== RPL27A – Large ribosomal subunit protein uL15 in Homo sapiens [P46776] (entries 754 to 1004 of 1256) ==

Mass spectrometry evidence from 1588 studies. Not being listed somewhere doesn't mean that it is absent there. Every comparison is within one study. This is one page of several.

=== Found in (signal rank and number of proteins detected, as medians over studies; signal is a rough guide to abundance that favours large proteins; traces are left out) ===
• NP/inner annulus fibrosus — rank 570 of 990 (1 study)
• lateral ganglionic eminence — rank 510 of 770 (1 study)
• giant cell tumor of bone cells — rank 1500 of 7000 (1 study)
• white matter — rank 1100 of 3600 (3 studies, 600 to 2800)
• endothelial cells — rank 950 of 2700 (2 studies, 42 to 1900)
• WI-38 cells — rank 930 of 2500 (1 study)
• sonicate fluid — rank 970 of 2700 (1 study)
• ovarian clear cell carcinoma cells — rank 1500 of 6100 (1 study)
• urine — rank 860 of 2100 (2 studies, 820 to 900)
• pancreatic tumor stroma — rank 820 of 1900 (1 study)
• parietal cortex — rank 1100 of 3700 (1 study)
• glomerulus — rank 810 of 1800 (4 studies, 130 to 1100)
• RERF-LC-KJ cells — rank 1100 of 3300 (1 study)
• iPSC-derived neuronal cells — rank 1700 of 7600 (1 study)
• femoral artery — rank 1200 of 3600 (1 study)
• colon mucosa — rank 1200 of 3700 (4 studies, 960 to 1600)
• hepatic progenitor cells — rank 1100 of 3400 (1 study)
• left ventricle — rank 1400 of 5000 (5 studies, 850 to 2000)
• HEK293T cells (Homo sapiens with Severe acute respiratory syndrome coronavirus 2) — rank 1400 of 5200 (1 study)
• substantia nigra — rank 1400 of 5000 (2 studies, 700 to 2000)
• oral squamous cell carcinoma tissue — rank 800 of 1700 (1 study)
• osteosarcoma cells — rank 1600 of 7100 (1 study)
• 3D intestinal model — rank 640 of 1100 (1 study)
• A549-hACE2 cells — rank 1600 of 6700 (1 study)
• infrarenal aorta — rank 950 of 2300 (1 study)
• A549-hACE2 cells (Homo sapiens with Severe acute respiratory syndrome coronavirus 2) — rank 1600 of 6700 (1 study)
• dental pulp — rank 580 of 870 (1 study)
• HCA2 fibroblasts — rank 880 of 2000 (1 study)
• naive pluripotent stem cells — rank 1300 of 4300 (1 study)
• cartilage chondrocytes — rank 1100 of 3100 (1 study)
• craniopharyngioma — rank 1200 of 3600 (1 study)
• PANC-1 and stellate cell co-culture — rank 940 of 2200 (1 study)
• UPMM2 cells — rank 1100 of 3000 (1 study)
• soleus muscle — rank 1400 of 4700 (2 studies, 520 to 2200)
• HFFF2 cells — rank 1700 of 6700 (1 study)
• chronic lymphocytic leukemia cells — rank 1300 of 4000 (2 studies, 150 to 2500)
• intervertebral disc — rank 770 of 1400 (1 study)
• GP2d cells — rank 1600 of 6200 (1 study)
• alveoli — rank 770 of 1400 (1 study)
• HFFF-TERT fibroblasts (Homo sapiens with human cytomegalovirus) — rank 1600 of 5800 (1 study)
• skeletal muscle fibers — rank 920 of 2000 (6 studies, 390 to 1300)
• UPMM3 cells — rank 1200 of 3200 (1 study)
• A549 cells (Homo sapiens with Simian adenovirus Y25 with Severe acute respiratory syndrome coronavirus 2) — rank 1700 of 6400 (1 study)
• upper respiratory tract swabs (Homo sapiens with Severe acute respiratory syndrome coronavirus 2) — rank 730 of 1200 (1 study)
• neutrophils — rank 1200 of 3200 (3 studies, 1000 to 1600)
• terminal ileum — rank 820 of 1500 (1 study)
• monocyte-derived dendritic cells — rank 980 of 2100 (1 study)
• iPSC-derived cortical neurons — rank 1600 of 5500 (2 studies, 76 to 3100)
• mammary gland — rank 660 of 950 (1 study)
• HCCLM3 cells — rank 1600 of 5800 (1 study)
• kidney — rank 1300 of 3600 (6 studies, 290 to 1800)
• endometrial stromal cells — rank 770 of 1300 (1 study)
• cervical squamous cell carcinoma cells — rank 1800 of 6300 (1 study)
• placenta — rank 880 of 1600 (3 studies, 420 to 950)
• SGBS preadipocytes — rank 1100 of 2600 (1 study)
• tear fluid and conjunctival cells — rank 740 of 1100 (1 study)
• uterine fluid — rank 1100 of 2400 (1 study)
• iPSC-derived retinal pigment epithelium — rank 2000 of 7600 (1 study)
• CA1 region of hippocampus — rank 1700 of 5300 (1 study)
• liver spheroids — rank 1400 of 3700 (2 studies, 780 to 2100)
• HFFF-TERT fibroblasts (Homo sapiens with Human betaherpesvirus 5) — rank 2000 of 7000 (2 studies)
• colorectal cancer organoids — rank 1700 of 4600 (4 studies, 730 to 1900)
• PeTa cells — rank 1500 of 3700 (1 study)
• NALM-6 cells — rank 2200 of 8100 (1 study)
• Patu-T cells — rank 1300 of 2800 (1 study)
• synovial membrane — rank 2100 of 7000 (1 study)
• cultured breast cell line — rank 2100 of 6900 (1 study)
• oocytes — rank 1100 of 1900 (1 study)
• lymphoblastoid cells — rank 1500 of 3600 (2 studies, 1000 to 2000)
• SUIT-2.028 cells — rank 1100 of 1700 (1 study)
• THP-1 macrophages (Homo sapiens with Vaccinia virus) — rank 2200 of 7200 (1 study)
• BxPC-3 cells — rank 1500 of 3300 (3 studies, 340 to 1500)
• temporal lobe — rank 1600 of 3800 (1 study)
• TEX cells — rank 2100 of 6800 (1 study)
• MDA-MB-231-LM2 cells — rank 2000 of 5600 (1 study)
• perirhinal cortex — rank 1800 of 4900 (1 study)
• SW1710 cells — rank 1300 of 2500 (1 study)
• medulla oblongata — rank 1500 of 2900 (1 study)
• dorsolateral prefrontal cortex — rank 1500 of 2800 (1 study)
• hippocampus — rank 1800 of 4200 (3 studies, 1300 to 2100)
• JJN-3 cells — rank 2600 of 8400 (1 study)
• hippocampal graft (Homo sapiens with Mus musculus) — rank 2500 of 7600 (1 study)
• premotor cortex — rank 1700 of 3700 (1 study)
• QH cells — rank 1700 of 3500 (1 study)
• entorhinal cortex — rank 2000 of 4800 (1 study)
• acute myeloid leukemia cells — rank 1900 of 4300 (1 study)
• OCI-Ly1 cells — rank 2600 of 7900 (1 study)
• VM-Cub-1 cells — rank 1400 of 2400 (1 study)
• pancreatic cancer cell lines — rank 1700 of 3500 (1 study)
• midbrain organoids — rank 2000 of 4400 (2 studies, 1600 to 2300)
• NCI-H929 cells — rank 2800 of 8500 (1 study)
• right atrium — rank 2200 of 5200 (2 studies, 2100 to 2400)
• GSC456 glioblastoma stem cells — rank 2600 of 7000 (1 study)
• muscle-tendon tissue — rank 1700 of 3000 (1 study)
• left atrium — rank 2300 of 5300 (1 study)
• BJ fibroblasts — rank 1600 of 2500 (1 study)
• HBLAK cells — rank 1600 of 2400 (1 study)
• iris — rank 1700 of 2800 (1 study)
• prefrontal cortex — rank 2300 of 5000 (2 studies, 930 to 3700)
• LM2 cells — rank 2800 of 7400 (1 study)
• proximal tubular epithelial cells — rank 2600 of 6400 (1 study)
• testis — rank 2100 of 3900 (2 studies, 810 to 3400)
• motor cortex — rank 1900 of 3000 (1 study)
• retinal pigment epithelium — rank 2900 of 7100 (1 study)
• SCC13 cells — rank 2300 of 4400 (1 study)
• pleura — rank 2600 of 5500 (1 study)
• ABC-1 cells — rank 2000 of 3300 (1 study)
• CHME3 cells — rank 2200 of 3800 (1 study)
• hepatocyte-like cells — rank 2100 of 3300 (1 study)
• embryoid bodies — rank 3300 of 7200 (1 study)
• RC-K8 cells — rank 3500 of 7800 (1 study)
• urothelial tumoroids — rank 2500 of 3800 (1 study)
• kidney tubulointerstitium — rank 3400 of 6800 (1 study)
• NCI-H1568 cells — rank 3500 of 7200 (1 study)
• HFF cells infected with parasites (Toxoplasma gondii with Homo sapiens) — rank 2700 of 4000 (1 study)
• SCaBER cells — rank 3300 of 5400 (1 study)

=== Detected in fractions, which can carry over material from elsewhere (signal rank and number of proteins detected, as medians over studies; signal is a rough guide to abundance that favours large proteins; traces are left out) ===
• HEK293 cells, polysome fractions 11-20 — rank 7 of 2300 (1 study)
• HEK293 cells, polysome fractions 9-10 — rank 15 of 2900 (1 study)
• HEK293F cells, sucrose cushion pellet — rank 17 of 2000 (1 study)
• virions (Zaire ebolavirus with Homo sapiens) — rank 23 of 3300 (1 study)
• engineered vascular tissue, ECM-enriched extract (guanidine) — rank 38 of 7800 (1 study)
• HEK293F cells, cytoplasm — rank 44 of 5700 (1 study)
• BLaER1 cells, chromatin — rank 44 of 4800 (1 study)
• HEK293 cells, exported nanoparticle-condensate complexes — rank 32 of 2500 (1 study)
• T128 cells, cell surface — rank 43 of 2800 (1 study)
• NGP cells, plasma membrane — rank 63 of 5500 (1 study)
• HPDE6-C7 cells, cell-derived extracellular matrix — rank 26 of 570 (1 study)
• mammary epithelial cells, ribosomes — rank 33 of 880 (1 study)
• engineered vascular tissue, soluble extract — rank 110 of 8100 (1 study)
• fibroblasts, ribosomes — rank 27 of 400 (1 study)
• U2OS cells, microtubule-enriched residue — rank 73 of 2800 (1 study)
• rhabdomyosarcoma cells, membranes — rank 96 of 4500 (1 study)
• vascular smooth muscle cells, extracellular vesicles — rank 91 of 3900 (1 study)
• lung, insoluble fraction — rank 56 of 1400 (1 study)
• MM.1S cells, cell surface — rank 86 of 2900 (1 study)
• H1299 cells, nuclear inclusions — rank 93 of 3300 (1 study)
• Huh7 cells, polysomes (Homo sapiens with Dengue virus) — rank 48 of 880 (1 study)
• HEK293F cells, microsomes — rank 98 of 3500 (1 study)
• foreskin fibroblasts, nucleus — rank 110 of 4500 (1 study)
• SupT1 cells, virions (Homo sapiens with Human immunodeficiency virus 1) — rank 33 of 370 (1 study)
• 16HBE14o- cells, microvesicles — rank 110 of 3800 (1 study)
• ARH-77 cells, cell surface — rank 87 of 2500 (1 study)
• foreskin fibroblasts, cytoplasm — rank 140 of 5900 (1 study)
• U2OS cells, chromatin — rank 110 of 3600 (2 studies, 72 to 140)
• Huh7 cells, polysomes — rank 56 of 990 (1 study)
• HEK293F cells, cytosol — rank 96 of 2900 (1 study)
• SK-N-BE(2)-C cells, plasma membrane — rank 130 of 4900 (1 study)
• Huh7 cells, polysomes (Homo sapiens with Zika virus) — rank 56 of 960 (1 study)
• HEK293 cells, Sarkosyl-soluble fraction — rank 100 of 3300 (1 study)
• Huh7 cells, polysomes (Homo sapiens with Poliovirus) — rank 58 of 990 (1 study)
• EBV B lymphoblastoid cells, cell surface — rank 97 of 2700 (1 study)
• HEK293T cells, virus-like particles — rank 18 of 93 (1 study)
• Kelly cells, plasma membrane — rank 110 of 3400 (1 study)
• glioblastoma cells, mitochondria-associated membranes — rank 160 of 7500 (1 study)
• BEAS-2B cells, cytoplasm — rank 120 of 3800 (1 study)
• RS4;11 cells, cell surface — rank 99 of 2600 (1 study)
• MCF7 cells, extracellular vesicles — rank 82 of 1800 (2 studies, 74 to 91)
• MRC-5 cells, membranes — rank 100 of 2800 (1 study)
• SK-N-AS cells, plasma membrane — rank 130 of 4400 (1 study)
• NCCIT cells, membranes — rank 120 of 3400 (1 study)
• SH-SY5Y cells, plasma membrane — rank 140 of 4600 (1 study)
• myeloma plasma cells, cell surface — rank 94 of 2000 (1 study)
• HEK293F cells, nucleus — rank 160 of 5100 (1 study)
• melanoma cells, 60S ribosomal subunits — rank 31 of 200 (1 study)
• U-87 MG cells, histones — rank 40 of 320 (1 study)
• 16HBE14o- cells, microvesicles (Homo sapiens with Mycobacteroides abscessus) — rank 150 of 4500 (1 study)
• myoblasts, membranes — rank 130 of 3000 (1 study)
• IMR-5 cells, plasma membrane — rank 160 of 4500 (1 study)
• L363 cells, cell surface — rank 130 of 3000 (1 study)
• umbilical vein endothelial cells, mitochondria (Homo sapiens with Acinetobacter baumannii) — rank 120 of 2600 (1 study)
• Expi293F cells, ribosomes — rank 50 of 410 (1 study)
• substantia nigra, neuromelanin granules — rank 100 of 1800 (1 study)
• K562 cells, extracellular vesicles — rank 110 of 1700 (2 studies, 81 to 130)
• MDA-MB-231 cells, nucleus — rank 180 of 4600 (1 study)
• SH-SY5Y cells, cell surface — rank 130 of 2300 (1 study)
• iPSC-derived cardiac fibroblast matrix, decellularized extracellular matrix — rank 200 of 5700 (1 study)
• HT-1197 cells, amyloid fraction — rank 110 of 1500 (1 study)
• NLF cells, plasma membrane — rank 190 of 4300 (1 study)
• U2OS cells, nucleus — rank 140 of 2300 (2 studies, 43 to 240)
• BEAS-2B cells, nucleus — rank 180 of 3600 (1 study)
• HEK293 cells, extracellular vesicles — rank 83 of 770 (1 study)
• AMO-1 cells, cell surface — rank 160 of 2600 (3 studies, 56 to 490)
• coronary artery endothelial cells, nucleus — rank 110 of 1200 (1 study)
• ARPE-19 cells, early endosomes — rank 160 of 2600 (1 study)
• SK-OV-3 cells, extracellular vesicles — rank 110 of 1200 (1 study)
• RPE1 cells, DNA-protein cross-links — rank 150 of 2200 (1 study)
• activated naive B cells, membranes — rank 55 of 290 (1 study)
• BEL-1 cells, cell surface — rank 160 of 2300 (1 study)
• REH cells, cell surface — rank 160 of 2300 (1 study)
• MDA-MB-231 cells, cytosol — rank 220 of 4200 (1 study)
• HAP1 cells, mitochondria — rank 170 of 2700 (1 study)
• MCF7 cells, cytosol — rank 96 of 810 (1 study)
• kidney organoids, extracellular matrix — rank 200 of 3500 (1 study)
• Jurkat cells, extracellular vesicles — rank 220 of 4100 (2 studies, 160 to 280)
• NCI-H358 tumoroids, extracellular matrix extract — rank 170 of 2500 (1 study)
• HEK293 cells, nucleoplasm — rank 210 of 3700 (2 studies, 190 to 230)
• NB-EBC1 cells, plasma membrane — rank 250 of 5000 (1 study)
• activated naive B cells, cytoplasm — rank 83 of 560 (1 study)
• AGS cells, extracellular vesicles — rank 130 of 1400 (1 study)
• AC16 cells, extracellular vesicles — rank 160 of 2000 (1 study)
• SUP-B15 cells, cell surface — rank 180 of 2300 (1 study)
• SEM cells, cell surface — rank 180 of 2400 (1 study)
• K562 cells, mitochondria insoluble fraction — rank 190 of 2700 (1 study)
• fetal cortex cerebroids, soluble ECM fraction — rank 200 of 2800 (1 study)
• HEK293 cells, chromatin — rank 250 of 4500 (1 study)
• TOM-1 cells, cell surface — rank 180 of 2300 (1 study)
• cerebellum, extracellular matrix — rank 75 of 390 (1 study)
• HCT116 cells, cytoplasm — rank 220 of 3200 (1 study)
• neuroblastoma tumoroids, culture medium — rank 140 of 1200 (1 study)
• RPMI 8226 cells, cell surface — rank 220 of 2900 (2 studies, 200 to 240)
• monocyte-derived macrophages, cell surface — rank 120 of 890 (1 study)
• HEK293T cells, microsomes — rank 340 of 6400 (1 study)
• AGS cells, extracellular vesicles (Homo sapiens with Helicobacter pylori) — rank 170 of 1600 (1 study)
• cingulate gyrus, sarkosyl-insoluble fraction — rank 150 of 1100 (1 study)
• RL95-2 cells, extracellular vesicles — rank 170 of 1400 (1 study)
• 16HBE14o- cells, extracellular vesicles — rank 130 of 830 (1 study)
• BV-173 cells, cell surface — rank 230 of 2500 (1 study)
• A549 cells, nucleus — rank 180 of 1500 (1 study)
• K562 cells, mitochondria soluble fraction — rank 220 of 2200 (1 study)
• C-33 A cells, cytoplasm — rank 230 of 2300 (1 study)
• MOLM-14 cells, extracellular vesicles — rank 260 of 2800 (1 study)
• induced pluripotent stem cells, mitochondria-enriched membranes — rank 280 of 3300 (1 study)
• PANC-1 cells, cell surface — rank 190 of 1400 (1 study)
• MIA PaCa-2 cells, membranes — rank 240 of 2300 (1 study)
• liver, microsomes — rank 320 of 3800 (1 study)
• RT4 cells, amyloid fraction — rank 190 of 1300 (1 study)
• endometrial tumor, extracellular vesicles — rank 160 of 900 (1 study)
• neuroblastoma xenograft, plasma membrane — rank 340 of 4300 (1 study)
• SH-SY5Y cells, extracellular neuromelanin-like granules — rank 230 of 1900 (1 study)
• apoptotic bodies, extracellular vesicles — rank 260 of 2200 (1 study)
• HEK293T cells, extracellular vesicles — rank 260 of 2300 (4 studies, 140 to 520)
• HD-MB03 cells, nucleus — rank 250 of 2200 (1 study)
• RPE-1 cells, cell-derived extracellular matrix — rank 190 of 1200 (1 study)
• melanoma cells, 40S ribosomal subunits — rank 120 of 460 (1 study)
• ARPE-19 cells, late endosomes — rank 270 of 2400 (1 study)
• endothelial cells, extracellular vesicles — rank 190 of 1100 (1 study)
• KG-1a cells, SMA-resistant membranes — rank 290 of 2700 (1 study)
• MIA PaCa-2 cells, cell surface — rank 210 of 1300 (1 study)
• HEK293 cells, mitochondria — rank 320 of 3100 (6 studies, 15 to 650)
• umbilical vein endothelial cells, mitochondria — rank 310 of 2900 (1 study)
• prostate cancer cells, culture medium — rank 350 of 3600 (2 studies, 120 to 570)
• lung adenocarcinoma cell lines, membranes — rank 270 of 2200 (1 study)
• HCT116 cells, membranes — rank 320 of 3100 (2 studies, 300 to 340)
• U2OS cells, SDS-insoluble fraction — rank 190 of 1000 (1 study)
• KOPN-8 cells, cell surface — rank 280 of 2100 (1 study)
• KE-37 cells, centrosomes — rank 340 of 3000 (1 study)
• activated naive B cells, organelles — rank 130 of 470 (1 study)
• BJ fibroblasts, protein aggregates — rank 240 of 1500 (1 study)
• brain microvascular endothelial cells, extracellular vesicles — rank 290 of 2200 (2 studies, 230 to 360)
• HCT116 cells, nucleoli — rank 190 of 970 (1 study)
• cardiac progenitor cells, extracellular vesicles — rank 190 of 880 (1 study)